BBS4 – RBR-type E3 ubiquitin transferase in Sus scrofa

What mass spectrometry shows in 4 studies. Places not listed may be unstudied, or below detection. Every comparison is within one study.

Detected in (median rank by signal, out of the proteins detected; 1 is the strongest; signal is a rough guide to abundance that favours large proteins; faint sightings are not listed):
  endometrium	no. 2200 of 5100 (1 study)
  liver	no. 2400 of 5600 (1 study)
  pituitary gland	no. 3100 of 6400 (1 study)
  pancreatic ductal organoids	no. 5000 of 8300 (1 study)